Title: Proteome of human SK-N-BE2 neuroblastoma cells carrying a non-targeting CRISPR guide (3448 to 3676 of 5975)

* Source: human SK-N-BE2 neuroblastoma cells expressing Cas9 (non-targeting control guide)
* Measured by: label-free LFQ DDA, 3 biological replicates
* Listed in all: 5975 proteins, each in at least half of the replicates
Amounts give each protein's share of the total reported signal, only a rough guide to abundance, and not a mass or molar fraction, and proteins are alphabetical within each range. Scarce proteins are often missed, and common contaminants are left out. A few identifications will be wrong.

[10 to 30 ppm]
AAR2 (Protein AAR2 homolog); ABCC1 (Multidrug resistance-associated protein 1); ABI1 (Abl interactor 1); ACAA1 (3-ketoacyl-CoA thiolase, peroxisomal); ACTR10 (Actin-related protein 10); ACY1 (Aminoacylase-1); ADAM9 (Disintegrin and metalloproteinase domain-containing protein 9); ADD2 (Beta-adducin).
AK6 (Adenylate kinase isoenzyme 6); ALDH5A1 (Succinate-semialdehyde dehydrogenase, mitochondrial); APPL1 (DCC-interacting protein 13-alpha); ARFGEF1 (Brefeldin A-inhibited guanine nucleotide-exchange protein 1); ARL1 (ADP-ribosylation factor-like protein 1); ARPC1B (Actin-related protein 2/3 complex subunit 1B); ATG4B (Cysteine protease ATG4B); ATP6AP2 (Renin receptor).
BCAT2 (Branched-chain-amino-acid aminotransferase, mitochondrial); BCL7A (B-cell CLL/lymphoma 7 protein family member A); BLOC1S2 (Biogenesis of lysosome-related organelles complex 1 subunit 2); BNIP1 (Vesicle transport protein SEC20); C11orf68 (UPF0696 protein C11orf68); C11orf98 (Uncharacterized protein C11orf98); C1orf198 (Uncharacterized protein C1orf198); C2orf49 (Ashwin).
CBL (E3 ubiquitin-protein ligase CBL); CD47 (Leukocyte surface antigen CD47); CD59 (CD59 glycoprotein); CDK5RAP2 (CDK5 regulatory subunit-associated protein 2); CDK7 (Cyclin-dependent kinase 7); CEP43 (Centrosomal protein 43); CERT1 (Ceramide transfer protein); CFAP298 (Cilia- and flagella-associated protein 298).
CHCHD4 (Mitochondrial intermembrane space import and assembly protein 40); CHD2 (Chromodomain-helicase-DNA-binding protein 2); CHN1 (N-chimaerin); CHUK (Inhibitor of nuclear factor kappa-B kinase subunit alpha); CLGN (Calmegin); CNOT7 (CCR4-NOT transcription complex subunit 7); COG3 (Conserved oligomeric Golgi complex subunit 3); COMMD2 (COMM domain-containing protein 2).
CORO1A (Coronin-1A); CRELD2 (Protein disulfide isomerase CRELD2); CRIPT (Cysteine-rich PDZ-binding protein); CWC25 (Pre-mRNA-splicing factor CWC25 homolog); DDX3Y (ATP-dependent RNA helicase DDX3Y); DNAAF10 (Dynein axonemal assembly factor 10); DNPH1 (5-hydroxymethyl-dUMP N-hydrolase); DPY19L1 (Protein C-mannosyl-transferase DPY19L1).
DUS3L (tRNA-dihydrouridine(47) synthase [NAD(P)(+)]-like); DUSP11 (RNA/RNP complex-1-interacting phosphatase); EBF3 (Transcription factor COE3); EDEM3 (ER degradation-enhancing alpha-mannosidase-like protein 3); EGLN1 (Egl nine homolog 1); EIF4EBP2 (Eukaryotic translation initiation factor 4E-binding protein 2); EIF4ENIF1 (Eukaryotic translation initiation factor 4E transporter); ELMOD2 (ELMO domain-containing protein 2).
EMSY (BRCA2-interacting transcriptional repressor EMSY); ENDOD1 (Endonuclease domain-containing 1 protein); EPHX2 (Bifunctional epoxide hydrolase 2); ERC1 (ELKS/Rab6-interacting/CAST family member 1); ERCC6L (DNA excision repair protein ERCC-6-like); ERI3 (ERI1 exoribonuclease 3); EXOC8 (Exocyst complex component 8); EXTL2 (Exostosin-like 2).
FAM3C (Protein FAM3C); FASTKD5 (FAST kinase domain-containing protein 5, mitochondrial); FDXR (NADPH:adrenodoxin oxidoreductase, mitochondrial); FNDC3B (Fibronectin type III domain-containing protein 3B); GEMIN6 (Gem-associated protein 6); GGCX (Vitamin K-dependent gamma-carboxylase); GLE1 (mRNA export factor GLE1); GOPC (Golgi-associated PDZ and coiled-coil motif-containing protein).
GPATCH11 (G patch domain-containing protein 11); GSTA4 (Glutathione S-transferase A4); GTF2E2 (Transcription initiation factor IIE subunit beta); HCCS (Holocytochrome c-type synthase); HEATR5B (HEAT repeat-containing protein 5B); HEBP2 (Heme-binding protein 2); HERC4 (Probable E3 ubiquitin-protein ligase HERC4); HOOK3 (Protein Hook homolog 3).
IBA57 (Iron-sulfur cluster assembly factor IBA57, mitochondrial); IFT27 (Intraflagellar transport protein 27 homolog); IKBKG (NF-kappa-B essential modulator); IREB2 (Iron-responsive element-binding protein 2); ISL1 (Insulin gene enhancer protein ISL-1); ITCH (E3 ubiquitin-protein ligase Itchy homolog); ITM2C (Integral membrane protein 2C); JMJD1C (Probable JmjC domain-containing histone demethylation protein 2C).
KANK2 (KN motif and ankyrin repeat domain-containing protein 2); KANSL1 (KAT8 regulatory NSL complex subunit 1); KCTD15 (BTB/POZ domain-containing protein KCTD15); KDM5B (Lysine-specific demethylase 5B); KLF16 (Krueppel-like factor 16); LIN28B (Protein lin-28 homolog B); LRP1 (Prolow-density lipoprotein receptor-related protein 1); LRRC57 (Leucine-rich repeat-containing protein 57).
LRSAM1 (E3 ubiquitin-protein ligase LRSAM1); LYRM7 (Complex III assembly factor LYRM7); MAEA (E3 ubiquitin-protein transferase MAEA); MAN2B1 (Lysosomal alpha-mannosidase); MAP2K4 (Dual specificity mitogen-activated protein kinase kinase 4); MAPK14 (Mitogen-activated protein kinase 14); MAPK3 (Mitogen-activated protein kinase 3); MAPK8 (Mitogen-activated protein kinase 8).
MCAM (Cell surface glycoprotein MUC18); MCAT (Malonyl-CoA-acyl carrier protein transacylase, mitochondrial); MED29 (Mediator of RNA polymerase II transcription subunit 29); METTL15 (12S rRNA N(4)-cytidine methyltransferase METTL15); MFN1 (Mitofusin-1); MON2 (Protein MON2 homolog); MORF4L2 (Mortality factor 4-like protein 2); MPDZ (Multiple PDZ domain protein).
MPG (DNA-3-methyladenine glycosylase); MRPL51 (Large ribosomal subunit protein mL51); MRPL54 (Large ribosomal subunit protein mL54); MRPS14 (Small ribosomal subunit protein uS14m); MTX3 (Metaxin-3); MYL6B (Myosin light chain 6B); MYO6 (Unconventional myosin-VI); NAGA (Alpha-N-acetylgalactosaminidase).
NDC80 (Kinetochore protein NDC80 homolog); NDRG3 (Protein NDRG3); NECAP2 (Adaptin ear-binding coat-associated protein 2); NFS1 (Cysteine desulfurase); NKIRAS2 (NF-kappa-B inhibitor-interacting Ras-like protein 2); NPTN (Neuroplastin); NQO2 (Ribosyldihydronicotinamide dehydrogenase [quinone]); NUP42 (Nucleoporin NUP42).
OSBPL1A (Oxysterol-binding protein-related protein 1); OTUD7B (OTU domain-containing protein 7B); PALM (Paralemmin-1); PARP2 (Poly [ADP-ribose] polymerase 2); PATL1 (Protein PAT1 homolog 1); PCID2 (PCI domain-containing protein 2); PDXK (Pyridoxal kinase); PIP4K2A (Phosphatidylinositol 5-phosphate 4-kinase type-2 alpha).
PIP5K1A (Phosphatidylinositol 4-phosphate 5-kinase type-1 alpha); PNISR (Arginine/serine-rich protein PNISR); POLE (DNA polymerase epsilon catalytic subunit A); POLR1F (DNA-directed RNA polymerase I subunit RPA43); POMK (Protein O-mannose kinase); POU2F1 (POU domain, class 2, transcription factor 1); PPIL2 (RING-type E3 ubiquitin-protein ligase PPIL2); PPIP5K2 (Inositol hexakisphosphate and diphosphoinositol-pentakisphosphate kinase 2).
PRKAG1 (5'-AMP-activated protein kinase subunit gamma-1); PRORP (Mitochondrial ribonuclease P catalytic subunit); PRSS12 (Neurotrypsin); PSMG3 (Proteasome assembly chaperone 3); PTBP3 (Polypyrimidine tract-binding protein 3); PTP4A2 (Protein tyrosine phosphatase type IVA 2); PTPRK (Receptor-type tyrosine-protein phosphatase kappa); RABGGTB (Geranylgeranyl transferase type-2 subunit beta).
RABL3 (Rab-like protein 3); RBL1 (Retinoblastoma-like protein 1); RBM5 (RNA-binding protein 5); RBM6 (RNA-binding protein 6); RBMXL1 (RNA binding motif protein, X-linked-like-1); RCC1L (RCC1-like G exchanging factor-like protein); RCOR3 (REST corepressor 3); RHOT1 (Mitochondrial Rho GTPase 1).
RIMOC1 (RAB7A-interacting MON1-CCZ1 complex subunit 1); RNF114 (E3 ubiquitin-protein ligase RNF114); RPAP1 (RNA polymerase II-associated protein 1); RPS6KB1 (Ribosomal protein S6 kinase beta-1); RSL24D1 (Probable ribosome biogenesis protein RLP24); RSRC1 (Serine/Arginine-related protein 53); RTN4IP1 (NAD(P)H oxidoreductase RTN4IP1, mitochondrial); SCARB1 (Scavenger receptor class B member 1).
SCD5 (Stearoyl-CoA desaturase 5); SEPTIN5 (Septin-5); SLC4A2 (Anion exchange protein 2); SLC7A5 (Large neutral amino acids transporter small subunit 1); SMAD4 (Mothers against decapentaplegic homolog 4); SMN1 (Survival motor neuron protein); SNAP29 (Synaptosomal-associated protein 29); SNRNP27 (U4/U6.U5 small nuclear ribonucleoprotein 27 kDa protein).
SPDL1 (Protein Spindly); SPG21 (Maspardin); SRC (Proto-oncogene tyrosine-protein kinase Src); STAG1 (Cohesin subunit SA-1); STRIP1 (Striatin-interacting protein 1); SYNRG (Synergin gamma); TAB1 (TGF-beta-activated kinase 1 and MAP3K7-binding protein 1); TACC2 (Transforming acidic coiled-coil-containing protein 2).
TAF4 (Transcription initiation factor TFIID subunit 4); TAOK1 (Serine/threonine-protein kinase TAO1); TARBP2 (RISC-loading complex subunit TARBP2); TASOR (Protein TASOR); TAX1BP3 (Tax1-binding protein 3); TBPL1 (TATA box-binding protein-like 1); TCF3 (Transcription factor E2-alpha); TGOLN2 (Trans-Golgi network integral membrane protein 2).
THADA (tRNA (32-2'-O)-methyltransferase regulator THADA); TIMMDC1 (Complex I assembly factor TIMMDC1, mitochondrial); TLE3 (Transducin-like enhancer protein 3); TMED1 (Transmembrane emp24 domain-containing protein 1); TMED3 (Transmembrane emp24 domain-containing protein 3); TMEM106B (Transmembrane protein 106B); TMEM11 (Transmembrane protein 11, mitochondrial); TMEM30A (Cell cycle control protein 50A).
TMX2 (Thioredoxin-related transmembrane protein 2); TOP3A (DNA topoisomerase 3-alpha); TOR1A (Torsin-1A); TP53RK (EKC/KEOPS complex subunit TP53RK); TRAPPC3 (Trafficking protein particle complex subunit 3); TRIM16 (Tripartite motif-containing protein 16); TRIM67 (Tripartite motif-containing protein 67); TRIP4 (Activating signal cointegrator 1).
TSPAN3 (Tetraspanin-3); TTC12 (Tetratricopeptide repeat protein 12); TTC4 (Tetratricopeptide repeat protein 4); TTF2 (Transcription termination factor 2); TYMS (Thymidylate synthase); USP22 (Ubiquitin carboxyl-terminal hydrolase 22); USP28 (Ubiquitin carboxyl-terminal hydrolase 28); VAV2 (Guanine nucleotide exchange factor VAV2).
VCPIP1 (Deubiquitinating protein VCPIP1); VPS11 (Vacuolar protein sorting-associated protein 11 homolog); VPS13D (Intermembrane lipid transfer protein VPS13D); VPS18 (Vacuolar protein sorting-associated protein 18 homolog); VPS33B (Vacuolar protein sorting-associated protein 33B); WLS (Protein wntless homolog); XXYLT1 (Xyloside xylosyltransferase 1); YTHDF1 (YTH domain-containing family protein 1).
ZC3H7B (Zinc finger CCCH domain-containing protein 7B); ZFAND5 (AN1-type zinc finger protein 5); ZNF608 (Zinc finger protein 608); ZNF609 (Zinc finger protein 609); ZNRD2 (Protein ZNRD2).